Severe acute respiratory syndrome coronavirus M – Membrane protein [P59596]

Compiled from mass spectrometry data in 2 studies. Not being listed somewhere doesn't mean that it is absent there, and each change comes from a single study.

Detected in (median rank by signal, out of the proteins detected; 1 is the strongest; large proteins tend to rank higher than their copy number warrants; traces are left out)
  A549-ACE2 cells (Homo sapiens with Severe acute respiratory syndrome-related coronavirus)  rank 550 of 4800 (1 study)
  bronchial epithelial cells (Homo sapiens with Severe acute respiratory syndrome-related coronavirus)  rank 1200 of 5400 (1 study)
  bronchial epithelial cells (Homo sapiens with Severe acute respiratory syndrome coronavirus 2)  rank 2400 of 5400 (1 study)
  Huh7 cells (Homo sapiens with SARS coronavirus)  rank 3500 of 6500 (1 study)

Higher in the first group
  SARS-CoV infection vs mock, both vehicle-treated — primary normal human bronchial epithelial cells (NHBE) grown in culture — 25x (n=6)
  SARS-CoV infection (24 h) vs mock — human Huh7 hepatoma cells — 5.7x (n=3)
  SARS-CoV infection (48 h) vs mock — human Huh7 hepatoma cells — 7x (n=3)

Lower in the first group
  tubercidin vs DMSO, SARS-CoV infected — human A549-ACE2 cells — quantified only in SARS-CoV DMSO (n=4)